**Amidase domain-containing protein (PA4163) in Pseudomonas aeruginosa**

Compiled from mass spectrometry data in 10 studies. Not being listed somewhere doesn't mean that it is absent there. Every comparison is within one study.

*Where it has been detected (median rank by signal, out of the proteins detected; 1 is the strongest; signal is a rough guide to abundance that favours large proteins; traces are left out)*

* cultured cells (Pseudomonas aeruginosa with Pseudomonas phage phiKZ) — rank 660 of 3300 (1 study)
* cultured cells — rank 890 of 2800 (9 studies, middle half 680 to 950)
* cultured cells (Pseudomonas aeruginosa with Pseudomonas phage WCHPA-P1) — rank 1200 of 3400 (1 study)
* intracellular in epithelial cells (Pseudomonas aeruginosa with Homo sapiens) — rank 2000 of 4200 (1 study)

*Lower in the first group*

* carbenicillin (4 h) vs untreated 4 h control, in Pseudomonas aeruginosa clinical isolate LESB58 grown in cation-adjusted Mueller-Hinton broth: 2× (n=4)